== Kalrn, Kalirin in Mus musculus ==

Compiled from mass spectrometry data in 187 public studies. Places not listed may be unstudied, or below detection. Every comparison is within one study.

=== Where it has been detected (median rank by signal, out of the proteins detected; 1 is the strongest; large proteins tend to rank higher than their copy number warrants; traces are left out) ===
  cortical GFP-negative cells — #220 of 3900 (2 studies, 130 to 310)
  J774A.1 cells (Mus musculus with Mycobacterium smegmatis) — #77 of 430 (1 study)
  J774A.1 cells — #78 of 430 (1 study)
  thalamus — #540 of 8800 (1 study)
  prefrontal cortex — #720 of 5600 (4 studies, 400 to 1000)
  cortical neurons (Mus musculus with West Nile virus) — #780 of 4800 (1 study)
  embryo head — #1000 of 7400 (1 study)
  cardiac outflow tract — #1200 of 6200 (1 study)
  peritoneal exudate cells — #1100 of 4700 (1 study)
  gonadal white adipocytes — #1500 of 7600 (1 study)
  cultured hippocampal neurons — #1200 of 4400 (1 study)
  hippocampus — #1300 of 4200 (35 studies, middle half 1000 to 1600)
  medial prefrontal cortex — #960 of 2400 (1 study)
  mixed forebrain culture — #1300 of 3300 (1 study)
  brain — #1700 of 5800 (34 studies, middle half 1200 to 2700)
  hippocampal slice culture — #960 of 1800 (1 study)
  cerebral cortex — #1700 of 5000 (13 studies, middle half 1100 to 2200)
  testis — #2400 of 8900 (2 studies, 1300 to 3500)
  cortical cultures (Mus musculus with Human alphaherpesvirus 1) — #1600 of 4100 (1 study)
  cortical neurons — #2000 of 5800 (6 studies, 430 to 3200)
  intestine — #2500 of 8000 (1 study)
  cortico-hippocampal neurons — #1800 of 3800 (1 study)
  hippocampal neurons — #2600 of 7300 (2 studies, 2200 to 2900)
  skeletal muscle — #1900 of 4200 (2 studies, 1400 to 2500)
  dentate gyrus — #2100 of 4700 (1 study)
  cortical cultures — #2000 of 4200 (1 study)
  primary neurons — #3100 of 9200 (1 study)
  lymph node T cells — #2700 of 7000 (1 study)
  peritoneal mast cells — #2300 of 4700 (1 study)
  thoracic aorta — #3100 of 7900 (1 study)
  nucleus accumbens — #2500 of 5400 (1 study)
  striatum — #2700 of 5800 (6 studies, 620 to 3000)
  embryonic cerebral cortex — #2900 of 6200 (2 studies, 2200 to 3500)
  cortex — #2800 of 5400 (2 studies, 1500 to 4100)
  hippocampal CA pyramidal cell layer — #2400 of 3800 (1 study)
  blood basophils — #2500 of 3700 (1 study)
  embryonic stem cells — #3500 of 7200 (5 studies, 1700 to 4200)
  kidney glomerulus — #3900 of 8800 (1 study)
  lineage-negative bone marrow cells — #2600 of 4000 (1 study)
  mini-oocytes — #3200 of 6000 (1 study)
  forebrain — #3600 of 7600 (1 study)
  glomeruli — #4400 of 9700 (1 study)
  hypothalamus — #3500 of 6200 (2 studies, 3300 to 3800)
  embryonic fibroblasts — #3900 of 7300 (4 studies, 2800 to 4100)
  spleen — #4100 of 8300 (5 studies, 2600 to 5500)
  cerebellum — #3600 of 6300 (2 studies, 2700 to 4500)
  diaphragm — #3500 of 6100 (1 study)
  lung — #4100 of 7700 (6 studies, 2100 to 5900)
  heart — #3600 of 5900 (4 studies, 2700 to 4200)
  liver — #4000 of 7000 (16 studies, middle half 2700 to 4800)
  bone marrow — #4200 of 7600 (2 studies, 2900 to 5400)
  colon epithelial cells — #4100 of 7300 (2 studies, 3900 to 4300)
  ileum — #3800 of 6100 (1 study)
  small intestine — #3500 of 5200 (1 study)
  E0771 cells — #3800 of 6000 (1 study)
  stomach — #4400 of 7700 (3 studies, 3800 to 5700)
  jejunum — #4600 of 7600 (2 studies, 3500 to 5600)
  mast cells — #4300 of 6600 (1 study)
  colon epithelium (Mus musculus with Citrobacter rodentium) — #4400 of 6300 (1 study)
  fibroblasts — #5500 of 7900 (1 study)

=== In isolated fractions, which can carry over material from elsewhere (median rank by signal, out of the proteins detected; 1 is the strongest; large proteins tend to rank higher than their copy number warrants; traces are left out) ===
  cerebral cortex, synaptoneurosomes — #160 of 8600 (1 study)
  hippocampus, FACS-sorted mossy fiber synaptosomes — #260 of 2400 (1 study)
  cerebellum, synaptic membranes — #320 of 3000 (1 study)
  brain, membranes — #390 of 3900 (3 studies, 330 to 540)
  brain, synaptic vesicles — #420 of 3100 (1 study)
  brain, synaptoneurosomes — #550 of 4300 (1 study)
  striatum, synaptic membranes — #620 of 3000 (1 study)
  hippocampus, synaptic membranes — #620 of 2900 (1 study)
  hippocampus, synaptosomes — #1000 of 6600 (2 studies, 670 to 1400)
  prefrontal cortex, synaptic membranes — #720 of 3100 (1 study)
  cerebral cortex, synaptosomes — #1600 of 8100 (1 study)
  bone marrow, membranes — #2200 of 8900 (1 study)
  cerebral cortex, cytosol — #2200 of 8200 (1 study)

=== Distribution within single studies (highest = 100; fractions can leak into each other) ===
  brain 100, kidney 21, liver 18
  brain 100, liver 29, kidney 27
  spleen 100, small intestine 83, bone marrow 82, brain 80, down to subcutaneous white adipose tissue 16
  hippocampus 100, frontal cortex 80, septum 67, olfactory bulb 61, down to cerebellum 20

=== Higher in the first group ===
  lysolecithin lesion at 7 dpi vs no injection, in corpus callosum of mice: quantified only in 7 dpi (n=4)
  treated vs untreated, in distal colon of mice: 1.7× (n=8)
  p62 T352A knock-in vs p62 wild type, both with hepatocyte Atg7 knockout, in cytoplasmic fraction of livers from 3-month-old C57BL/6 mice: 4.8×
  4F mini-oocytes (day 21) vs in vivo fully grown oocytes, in oocyte-like cells (mini-oocytes) induced in culture from mouse embryonic stem cells vs fully grown oocytes collected from ovaries of mice: 4.5× (n=3)
  8F mini-oocytes (day 21) vs in vivo fully grown oocytes, in oocyte-like cells (mini-oocytes) induced in culture from mouse embryonic stem cells vs fully grown oocytes collected from ovaries of mice: 2.8× (n=3)
  E15.5 vs E14, in neocortex lysate of CD-1 mice: 2.5× (n=3)
  4 weeks vs 1 week of age, in spleen of C57BL/6J mice: 1.8× (n=10)

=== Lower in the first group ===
  Compound 27 Elovl1 inhibitor (7 days) vs vehicle, in membrane fraction of bone marrow cells from INR leukemic mice co-cultured with bone marrow endothelial cells: 1.5× (n=3)
  Slc6a6 (TauT) knockout vs wild type, in Lin-negative leukemia stem cells sorted from spleens of leukemic mice: 1.7× (n=5)
  hepatocyte Tsc1 knockout with RagA GTP vs wild type, in livers of adult female mice after 24 h fasting: 1.4× (n=4)
  liver-specific Lonp1 knockout vs wild type, in liver of mice: 1.8× (n=3)
  hepatocyte Atg7 knockout with p62 S351A vs control, in cytoplasmic fraction of livers from 3-month-old C57BL/6 mice: 5.5×
  hepatocyte-specific Atg7 knockout vs control, in cytoplasmic fraction of livers from 3-month-old C57BL/6 mice: 3.8×
  IL-4 vs untreated, in cultured primary mouse mast cells: 1.7× (n=4)
  IgE and IL-33 vs untreated, in cultured primary mouse mast cells: 1.5× (n=4)
  IL-4 and IL-33 vs untreated, in cultured primary mouse mast cells: 2.4× (n=4)
  IgE, IL-4 and IL-33 vs untreated, in cultured primary mouse mast cells: 2.9× (n=4)

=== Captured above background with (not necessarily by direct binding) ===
  UV cross-linked vs non-cross-linked, wild type, in RNA-bound peptides from brain cells of 12-week-old wild-type and R6/2 Huntington's disease model mice: 4.1× (n=5)
  PSD95 turboID vs cytosolic turboID, in streptavidin pull-downs of biotinylated proteins from mouse cortical neurons: 2.2× (n=2)
  Homer1 turboID vs cytosolic turboID, in streptavidin pull-downs of biotinylated proteins from mouse cortical neurons: 2.5× (n=2)
  PSD95 turboID vs no turboID, in streptavidin pull-downs of biotinylated proteins from mouse cortical neurons: 2.1× (n=2)
  Myc-BirA*-TRIM67 deltaRING pull-down vs Myc-BirA* alone, in streptavidin pull-downs of biotinylated proteins from cultured mouse embryonic cortical neurons: 4.3× (n=2)
  PSD95 intrabody-TurboID vs control TurboID, wild-type mice, 1 month, in biotinylated proteins captured from hippocampal CA1 pyramidal neurons of mice: 4.1× (n=4)
  PSD95 intrabody-TurboID vs control TurboID, AppNL-G-F mice, 1 month, in biotinylated proteins captured from hippocampal CA1 pyramidal neurons of mice: 3.4× (n=4)
  PSD95 intrabody-TurboID vs control TurboID, wild-type mice, 6 months, in biotinylated proteins captured from hippocampal CA1 pyramidal neurons of mice: 3.2× (n=4)
  PSD95 intrabody-TurboID vs control TurboID, AppNL-G-F mice, 6 months, in biotinylated proteins captured from hippocampal CA1 pyramidal neurons of mice: 3.7× (n=4); this study has 4 more such comparisons
  PSD-targeted TurboID vs no TurboID, in streptavidin pull-downs from somatosensory cortex of Tlx3-Cre mice (layer 5 IT neurons): 6× (n=2)
  PSD-targeted TurboID vs cytoplasmic TurboID, in streptavidin pull-downs from somatosensory cortex of Tlx3-Cre mice (layer 5 IT neurons): 3× (n=3)
  PSD-targeted TurboID vs no TurboID, in streptavidin pull-downs from somatosensory cortex of Sim1-Cre mice (layer 5 PT neurons): 6.2× (n=2)
  PSD-targeted TurboID vs cytoplasmic TurboID, in streptavidin pull-downs from somatosensory cortex of Sim1-Cre mice (layer 5 PT neurons): 3× (n=3)

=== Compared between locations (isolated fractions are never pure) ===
  isolated brain endothelial cells vs full brain tissue, in Mus musculus: 52× lower (n=4)
  cerebellum vs hippocampus, males, in Mus musculus synaptic membranes: 1.8× higher (n=4)
  cerebellum vs frontal cortex, in Mus musculus: 4.1× lower (n=8)
  kidney vs brain, in Mus musculus: 4.8× lower (n=2)
  kidney vs brain, in Mus musculus: 3.8× lower (n=2)
  liver vs brain, in Mus musculus: 5.4× lower (n=2)
  liver vs brain, in Mus musculus: 3.5× lower (n=2)
  lung vs liver, ZT7, in Mus musculus nuclear extract: 5.9× higher (n=3)
  lung vs liver, ZT10, in Mus musculus nuclear extract: 5.1× higher (n=3)
  sorted mast cells vs total peritoneal exudate cells, in Mus musculus: 16× higher (n=6)

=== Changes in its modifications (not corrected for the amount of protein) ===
  S1206 phosphorylation (A2CG49): pilocarpine-induced status epilepticus vs mock treatment, both 4 h after, diazepam given to both, in hippocampus of adult male C57BL/6N mice: 2.1× higher (n=4)
  S1206 phosphorylation (A2CG49): pilocarpine-induced status epilepticus vs mock treatment, both 24 h after, diazepam given to both, in hippocampus of adult male C57BL/6N mice: 1.6× higher (n=4)
  S1231 phosphorylation (A2CG49): TrkC D240A;D242A knock-in vs wild type, in cortex of 4-6 week-old mice: 1.4× lower (n=4)
  S1729 phosphorylation (A2CG49): long-acting glucagon analogue vs vehicle, chow diet, in liver of mice: 2.1× lower (n=4)
  S1752 phosphorylation (A2CG49): high KCl (56 mM, 5 min) vs low KCl (5.6 mM, 5 min), in cultured hippocampal neurons from mouse embryos (DIV21): 1.7× higher (n=4)
  S1771 phosphorylation (A2CG49): compound 258 (30 min) vs vehicle (30 min), in muscle bundles of mice: 2× higher (n=5)
  S2208 phosphorylation (A2CG49): pilocarpine-induced status epilepticus vs mock treatment, both 4 h after, diazepam given to both, in hippocampus of adult male C57BL/6N mice: 1.5× higher (n=4)
  T1188 phosphorylation (A2CG49): pilocarpine-induced status epilepticus vs mock treatment, both 4 h after, diazepam given to both, in hippocampus of adult male C57BL/6N mice: 1.9× higher (n=4)